Proteome of vehicle-treated human prostate cancer cells (rows 1–273 of 1367)

Human prostate cancer cells were given only the solvent vehicle, as the control for treatment with the protein disulfide isomerase inhibitor CCF642. Whole cells were digested and their proteins measured by label-free data-independent mass spectrometry.

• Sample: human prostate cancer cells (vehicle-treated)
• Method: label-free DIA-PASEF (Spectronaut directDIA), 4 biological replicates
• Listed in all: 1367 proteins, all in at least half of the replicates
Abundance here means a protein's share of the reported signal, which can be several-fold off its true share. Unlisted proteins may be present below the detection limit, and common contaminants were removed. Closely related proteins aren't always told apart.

rank	gene	protein	amount (%)
1	H4C1	Histone H4	7.6
2	H2AX/H2AC1	Histone H2AX	6.8
3	HNRNPC	Heterogeneous nuclear ribonucleoproteins C1/C2	5.1
4	HSPE1	10 kDa heat shock protein, mitochondrial	3.2
5	ATP5F1B	ATP synthase F(1) complex subunit beta, mitochondrial	3.2
6	HSPD1	60 kDa heat shock protein, mitochondrial	2.7
7	ATP5F1A	ATP synthase F(1) complex subunit alpha, mitochondrial	2.4
8	PHB1	Prohibitin 1	1.7
9	SLC25A6	ADP/ATP translocase 3	1.4
10	H2BC11/H2BC17/H2BC3/…	Histone H2B type 1-J	1.3
11	HSP90B1	Endoplasmin	0.95
12	SLC25A5	ADP/ATP translocase 2	0.94
13	ACTB/ACTG1	Actin, cytoplasmic 1	0.86
14	MDH2	Malate dehydrogenase, mitochondrial	0.85
15	PPIB	Peptidyl-prolyl cis-trans isomerase B	0.84
16	MT-CO2	Cytochrome c oxidase subunit 2	0.81
17	HNRNPK	Heterogeneous nuclear ribonucleoprotein K	0.78
18	RPL7A	Large ribosomal subunit protein eL8	0.72
19	HSPA9	Stress-70 protein, mitochondrial	0.71
20	P4HB	Protein disulfide-isomerase	0.69
21	NCL	Nucleolin	0.67
22	PRDX3	Thioredoxin-dependent peroxide reductase, mitochondrial	0.65
23	MACROH2A1	Core histone macro-H2A.1	0.65
24	TUFM	Elongation factor Tu, mitochondrial	0.65
25	H1-2	Histone H1.2	0.65
26	RPS16	Small ribosomal subunit protein uS9	0.64
27	RPL4	Large ribosomal subunit protein uL4	0.64
28	H1-5	Histone H1.5	0.62
29	RPS9	Small ribosomal subunit protein uS4	0.61
30	EEF1A1/EEF1A1P5	Elongation factor 1-alpha 1	0.6
31	SHMT2	Serine hydroxymethyltransferase, mitochondrial	0.56
32	TUBB4B	Tubulin beta-4B chain	0.51
33	ATP5MG	ATP synthase F(0) complex subunit g, mitochondrial	0.51
34	RPS3A	Small ribosomal subunit protein eS1	0.51
35	ETFB	Electron transfer flavoprotein subunit beta	0.5
36	H3C1/H3-3A/H3-4/…	Histone H3.1	0.47
37	RPN1	Dolichyl-diphosphooligosaccharide--protein glycosyltransferase subunit 1	0.46
38	HSPA5	Endoplasmic reticulum chaperone BiP	0.46
39	NPM1	Nucleophosmin	0.45
40	LRRC59	Leucine-rich repeat-containing protein 59	0.45
41	ILF3	Interleukin enhancer-binding factor 3	0.43
42	TUBA1B	Tubulin alpha-1B chain	0.42
43	CALM1/CALM2/CALM3	Calmodulin-1	0.42
44	PHB2	Prohibitin-2	0.41
45	ETFA	Electron transfer flavoprotein subunit alpha, mitochondrial	0.41
46	RPS6	Small ribosomal subunit protein eS6	0.41
47	COX5B	Cytochrome c oxidase subunit 5B, mitochondrial	0.4
48	EPHX1	Epoxide hydrolase 1	0.37
49	RPLP0	Large ribosomal subunit protein uL10	0.36
50	RPL27A	Large ribosomal subunit protein uL15	0.35
51	RPS25	Small ribosomal subunit protein eS25	0.32
52	RPL12	Large ribosomal subunit protein uL11	0.31
53	RPSA	Small ribosomal subunit protein uS2	0.3
54	GAPDH	Glyceraldehyde-3-phosphate dehydrogenase	0.28
55	RPL7	Large ribosomal subunit protein uL30	0.28
56	HADHB	Trifunctional enzyme subunit beta, mitochondrial	0.28
57	CS	Citrate synthase, mitochondrial	0.27
58	TUBB2A/TUBB2B	Tubulin beta-2A chain	0.26
59	ANXA5	Annexin A5	0.26
60	RAB7A	Ras-related protein Rab-7a	0.25
61	RPL8	Large ribosomal subunit protein uL2	0.25
62	ILF2	Interleukin enhancer-binding factor 2	0.24
63	RPLP2	Large ribosomal subunit protein P2	0.24
64	RPS4X	Small ribosomal subunit protein eS4, X isoform	0.24
65	HSD17B10	3-hydroxyacyl-CoA dehydrogenase type-2	0.24
66	HNRNPA2B1	Heterogeneous nuclear ribonucleoproteins A2/B1	0.23
67	SNRNP70	U1 small nuclear ribonucleoprotein 70 kDa	0.23
68	SNRPD3	Small nuclear ribonucleoprotein Sm D3	0.23
69	DLAT	Dihydrolipoyllysine-residue acetyltransferase component of pyruvate dehydrogenase complex, mitochondrial	0.23
70	ACAT1	Acetyl-CoA acetyltransferase, mitochondrial	0.22
71	HNRNPU	Heterogeneous nuclear ribonucleoprotein U	0.22
72	CTSD	Cathepsin D	0.22
73	RPS11	Small ribosomal subunit protein uS17	0.22
74	ERP29	Endoplasmic reticulum resident protein 29	0.22
75	VDAC2	Non-selective voltage-gated ion channel VDAC2	0.21
76	MAOA	Amine oxidase [flavin-containing] A	0.21
77	YWHAB	14-3-3 protein beta/alpha	0.21
78	DDX17	Probable ATP-dependent RNA helicase DDX17	0.21
79	PRKCSH	Glucosidase 2 subunit beta	0.21
80	PDIA3	Protein disulfide-isomerase A3	0.2
81	COX7A2	Cytochrome c oxidase subunit 7A2, mitochondrial	0.2
82	CTNNA1	Catenin alpha-1	0.2
83	DBT	Lipoamide acyltransferase component of branched-chain alpha-keto acid dehydrogenase complex, mitochondrial	0.19
84	MRPL12	Large ribosomal subunit protein bL12m	0.19
85	CKB	Creatine kinase B-type	0.19
86	SSBP1	Single-stranded DNA-binding protein, mitochondrial	0.19
87	AK2	Adenylate kinase 2, mitochondrial	0.18
88	BANF1	Barrier-to-autointegration factor	0.18
89	GOT2	Aspartate aminotransferase, mitochondrial	0.18
90	RPS26	Small ribosomal subunit protein eS26	0.18
91	CKAP4	Cytoskeleton-associated protein 4	0.18
92	KRT8	Keratin, type II cytoskeletal 8	0.18
93	RPL18	Large ribosomal subunit protein eL18	0.18
94	KRT18	Keratin, type I cytoskeletal 18	0.17
95	LRPPRC	Leucine-rich PPR motif-containing protein, mitochondrial	0.17
96	RPL10A	Large ribosomal subunit protein uL1	0.17
97	PARP1	Poly [ADP-ribose] polymerase 1	0.17
98	C1QBP	Complement component 1 Q subcomponent-binding protein, mitochondrial	0.16
99	RPL23A	Large ribosomal subunit protein uL23	0.16
100	PDIA4	Protein disulfide-isomerase A4	0.16
101	RPS3	Small ribosomal subunit protein uS3	0.16
102	LMNB1	Lamin-B1	0.16
103	RPL3	Large ribosomal subunit protein uL3	0.16
104	PRDX1	Peroxiredoxin-1	0.16
105	RPL28	Large ribosomal subunit protein eL28	0.16
106	HSD17B4	Peroxisomal multifunctional enzyme type 2	0.16
107	EIF4A1	Eukaryotic initiation factor 4A-I	0.16
108	DLST	Dihydrolipoyllysine-residue succinyltransferase component of 2-oxoglutarate dehydrogenase complex, mitochondrial	0.15
109	PRDX5	Peroxiredoxin-5, mitochondrial	0.15
110	TUBB	Tubulin beta chain	0.15
111	TIMM13	Mitochondrial import inner membrane translocase subunit Tim13	0.15
112	HADHA	Trifunctional enzyme subunit alpha, mitochondrial	0.15
113	RBMX	RNA-binding motif protein, X chromosome	0.15
114	PFN1	Profilin-1	0.14
115	LDHA	L-lactate dehydrogenase A chain	0.14
116	ECH1	Delta(3,5)-Delta(2,4)-dienoyl-CoA isomerase, mitochondrial	0.14
117	RPL31	Large ribosomal subunit protein eL31	0.14
118	HSP90AB1	Heat shock protein HSP 90-beta	0.14
119	RACK1	Small ribosomal subunit protein RACK1	0.14
120	RPS2	Small ribosomal subunit protein uS5	0.14
121	HSPA8	Heat shock cognate 71 kDa protein	0.14
122	RPS13	Small ribosomal subunit protein uS15	0.14
123	RPL27	Large ribosomal subunit protein eL27	0.14
124	KRT19	Keratin, type I cytoskeletal 19	0.14
125	PCK2	Phosphoenolpyruvate carboxykinase [GTP], mitochondrial	0.13
126	RPL35A	Large ribosomal subunit protein eL33	0.13
127	FOLH1	Glutamate carboxypeptidase 2	0.13
128	U2AF2	Splicing factor U2AF 65 kDa subunit	0.13
129	RPL11	Large ribosomal subunit protein uL5	0.13
130	XRCC5	X-ray repair cross-complementing protein 5	0.13
131	CAT	Catalase	0.13
132	RAB11A/RAB11B	Ras-related protein Rab-11A	0.13
133	RPS23	Small ribosomal subunit protein uS12	0.13
134	CPNE3	Copine-3	0.12
135	HYOU1	Hypoxia up-regulated protein 1	0.12
136	SLC25A11	Mitochondrial 2-oxoglutarate/malate carrier protein	0.12
137	AIFM1	Apoptosis-inducing factor 1, mitochondrial	0.12
138	PABPC1	Polyadenylate-binding protein 1	0.12
139	NOP56	Nucleolar protein 56	0.12
140	CKMT1A	Creatine kinase U-type, mitochondrial	0.12
141	RPS15A	Small ribosomal subunit protein uS8	0.12
142	ATP5F1D	ATP synthase F(1) complex subunit delta, mitochondrial	0.12
143	RPL13	Large ribosomal subunit protein eL13	0.12
144	VCP	Transitional endoplasmic reticulum ATPase	0.12
145	ATP1A1	Sodium/potassium-transporting ATPase subunit alpha-1	0.12
146	ECHS1	Enoyl-CoA hydratase, mitochondrial	0.11
147	TRAP1	Heat shock protein 75 kDa, mitochondrial	0.11
148	LONP1	Lon protease homolog, mitochondrial	0.11
149	ARG2	Arginase-2, mitochondrial	0.11
150	RPS18	Small ribosomal subunit protein uS13	0.11
151	SRSF2/SRSF8	Serine/arginine-rich splicing factor 2	0.11
152	DECR1	2,4-dienoyl-CoA reductase [(3E)-enoyl-CoA-producing], mitochondrial	0.11
153	SRSF6	Serine/arginine-rich splicing factor 6	0.11
154	HNRNPM	Heterogeneous nuclear ribonucleoprotein M	0.11
155	SRSF1	Serine/arginine-rich splicing factor 1	0.11
156	RALY	RNA-binding protein Raly	0.1
157	AKAP1	A-kinase anchor protein 1, mitochondrial	0.1
158	DHX9	ATP-dependent RNA helicase A	0.1
159	COX4I1	Cytochrome c oxidase subunit 4 isoform 1, mitochondrial	0.1
160	CD9	CD9 antigen	0.1
161	UQCRC1	Cytochrome b-c1 complex subunit 1, mitochondrial	0.1
162	SYNCRIP	Heterogeneous nuclear ribonucleoprotein Q	0.1
163	PRDX2	Peroxiredoxin-2	0.1
164	PCBP2	Poly(rC)-binding protein 2	0.1
165	RPL35	Large ribosomal subunit protein uL29	0.097
166	MRPL37	Large ribosomal subunit protein mL37	0.096
167	PGK1	Phosphoglycerate kinase 1	0.096
168	PGAM5	Serine/threonine-protein phosphatase PGAM5, mitochondrial	0.095
169	HADH	Hydroxyacyl-coenzyme A dehydrogenase, mitochondrial	0.095
170	PKM	Pyruvate kinase PKM	0.094
171	ANXA6	Annexin A6	0.094
172	RPL24	Large ribosomal subunit protein eL24	0.093
173	PHGDH	D-3-phosphoglycerate dehydrogenase	0.093
174	PLEC	Plectin	0.093
175	ACSL3	Fatty acid CoA ligase Acsl3	0.092
176	UBB/UBC/RPS27A/…	Polyubiquitin-B	0.09
177	SLC25A3	Solute carrier family 25 member 3	0.09
178	ATP5F1C	ATP synthase F(1) complex subunit gamma, mitochondrial	0.09
179	IGF2R	Cation-independent mannose-6-phosphate receptor	0.089
180	TMED9	Transmembrane emp24 domain-containing protein 9	0.088
181	DDX21	Nucleolar RNA helicase 2	0.087
182	ERGIC1	Endoplasmic reticulum-Golgi intermediate compartment protein 1	0.087
183	LAMTOR1	Ragulator complex protein LAMTOR1	0.087
184	G3BP1	Ras GTPase-activating protein-binding protein 1	0.085
185	FAHD1	Oxaloacetate tautomerase FAHD1, mitochondrial	0.085
186	ATP2A2	Sarcoplasmic/endoplasmic reticulum calcium ATPase 2	0.085
187	DDX39A	ATP-dependent RNA helicase DDX39A	0.084
188	HSPA1A/HSPA1B	Heat shock 70 kDa protein 1A	0.084
189	FKBP10	Peptidyl-prolyl cis-trans isomerase FKBP10	0.084
190	DHRS7	Dehydrogenase/reductase SDR family member 7	0.084
191	SLC25A4	ADP/ATP translocase 1	0.083
192	RPL6	Large ribosomal subunit protein eL6	0.083
193	MANF	Mesencephalic astrocyte-derived neurotrophic factor	0.083
194	NDUFS3	NADH dehydrogenase [ubiquinone] iron-sulfur protein 3, mitochondrial	0.082
195	APMAP	Adipocyte plasma membrane-associated protein	0.081
196	RPS7	Small ribosomal subunit protein eS7	0.081
197	FASN	Fatty acid synthase	0.079
198	GFM1	Elongation factor G, mitochondrial	0.079
199	RPL23	Large ribosomal subunit protein uL14	0.078
200	RPL29	Large ribosomal subunit protein eL29	0.077
201	ACOX1	Peroxisomal acyl-coenzyme A oxidase 1	0.076
202	PRDX6	Peroxiredoxin-6	0.076
203	EPRS1	Bifunctional glutamate/proline--tRNA ligase	0.076
204	CANX	Calnexin	0.076
205	HNRNPD	Heterogeneous nuclear ribonucleoprotein D0	0.075
206	RSL1D1	Ribosomal L1 domain-containing protein 1	0.074
207	NDUFV2	NADH dehydrogenase [ubiquinone] flavoprotein 2, mitochondrial	0.074
208	PGRMC1	Membrane-associated progesterone receptor component 1	0.074
209	CCDC47	PAT complex subunit CCDC47	0.073
210	SRSF3	Serine/arginine-rich splicing factor 3	0.073
211	SORD	Sorbitol dehydrogenase	0.073
212	RPL34	Large ribosomal subunit protein eL34	0.072
213	ESYT1	Extended synaptotagmin-1	0.072
214	CFL1	Cofilin-1	0.071
215	HSPB1	Heat shock protein beta-1	0.071
216	ARF4	ADP-ribosylation factor 4	0.07
217	COX6C	Cytochrome c oxidase subunit 6C	0.069
218	GANAB	Neutral alpha-glucosidase AB	0.069
219	RPL13A	Large ribosomal subunit protein uL13	0.069
220	ACADVL	Very long-chain specific acyl-CoA dehydrogenase, mitochondrial	0.069
221	GATD3	Glutamine amidotransferase-like class 1 domain-containing protein 3, mitochondrial	0.069
222	NONO	Non-POU domain-containing octamer-binding protein	0.069
223	ALDH6A1	Methylmalonate-semialdehyde/malonate-semialdehyde dehydrogenase [acylating], mitochondrial	0.068
224	ELAVL1	ELAV-like protein 1	0.068
225	SCP2	Sterol carrier protein 2	0.068
226	RRS1	Ribosome biogenesis regulatory protein homolog	0.068
227	SSR1	Translocon-associated protein subunit alpha	0.067
228	ATP5PF	ATP synthase peripheral stalk subunit F6, mitochondrial	0.067
229	ATP5ME	ATP synthase F(0) complex subunit e, mitochondrial	0.067
230	TXNDC5	Thioredoxin domain-containing protein 5	0.067
231	RPL26/RPL26L1	Large ribosomal subunit protein uL24	0.066
232	ATP5PO	ATP synthase peripheral stalk subunit OSCP, mitochondrial	0.066
233	UFM1	Ubiquitin-fold modifier 1	0.066
234	AK3	GTP:AMP phosphotransferase AK3, mitochondrial	0.065
235	HNRNPA1/HNRNPA1L2	Heterogeneous nuclear ribonucleoprotein A1	0.065
236	MAP4	Microtubule-associated protein 4	0.065
237	LMAN2	Vesicular integral-membrane protein VIP36	0.065
238	PARK7	Parkinson disease protein 7	0.064
239	GDI2	Rab GDP dissociation inhibitor beta	0.064
240	IDH2	Isocitrate dehydrogenase [NADP], mitochondrial	0.064
241	FH	Fumarate hydratase, mitochondrial	0.064
242	BCAP31	B-cell receptor-associated protein 31	0.064
243	GDF15	Growth/differentiation factor 15	0.064
244	TMED4	Transmembrane emp24 domain-containing protein 4	0.063
245	NDUFS1	NADH-ubiquinone oxidoreductase 75 kDa subunit, mitochondrial	0.063
246	PDHB	Pyruvate dehydrogenase E1 component subunit beta, mitochondrial	0.062
247	LMNA	Prelamin-A/C	0.062
248	UQCRC2	Cytochrome b-c1 complex subunit 2, mitochondrial	0.062
249	TIMM8B	Mitochondrial import inner membrane translocase subunit Tim8 B	0.061
250	CTNNB1	Catenin beta-1	0.061
251	RPS19	Small ribosomal subunit protein eS19	0.06
252	RAB1A	Ras-related protein Rab-1A	0.06
253	NUP210	Nuclear pore membrane glycoprotein 210	0.059
254	SND1	Staphylococcal nuclease domain-containing protein 1	0.059
255	RPL38	Large ribosomal subunit protein eL38	0.058
256	ACAA1	3-ketoacyl-CoA thiolase, peroxisomal	0.058
257	AFG3L2	Mitochondrial inner membrane m-AAA protease component AFG3L2	0.058
258	COX5A	Cytochrome c oxidase subunit 5A, mitochondrial	0.057
259	TOP1	DNA topoisomerase 1	0.057
260	VDAC1	Non-selective voltage-gated ion channel VDAC1	0.056
261	PGRMC2	Membrane-associated progesterone receptor component 2	0.056
262	OCIAD1	OCIA domain-containing protein 1	0.056
263	PEBP1	Phosphatidylethanolamine-binding protein 1	0.056
264	SFPQ	Splicing factor, proline- and glutamine-rich	0.056
265	DSG2	Desmoglein-2	0.056
266	MYO1C	Unconventional myosin-Ic	0.055
267	SLC1A5	Neutral amino acid transporter B(0)	0.055
268	POLDIP2	Polymerase delta-interacting protein 2	0.055
269	PDIA6	Protein disulfide-isomerase A6	0.055
270	RAN	GTP-binding nuclear protein Ran	0.055
271	RDH11	Retinol dehydrogenase 11	0.054
272	MATR3	Matrin-3	0.053
273	SON	Protein SON	0.053

Histones, hnRNP C and mitochondrial proteins such as the HSP60/HSP10 chaperonin and ATP synthase subunits rank highest, which is typical of a relatively shallow whole-cell proteome. The ER oxidoreductase P4HB (PDIA1), one of the study's targets, is among the more abundant proteins, alongside other ER chaperones such as endoplasmin, BiP and cyclophilin B.